Bos taurus PTPRD (Receptor-type tyrosine-protein phosphatase delta)

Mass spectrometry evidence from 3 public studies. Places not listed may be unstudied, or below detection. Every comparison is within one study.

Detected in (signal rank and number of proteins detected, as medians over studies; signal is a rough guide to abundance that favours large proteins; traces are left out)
  kidney  #750 of 5200 (1 study)
  arcuate nucleus  #2400 of 4300 (1 study)

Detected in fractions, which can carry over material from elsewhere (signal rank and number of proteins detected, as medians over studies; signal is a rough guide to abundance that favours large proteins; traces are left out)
  rod outer segments, membranes  #730 of 2900 (1 study)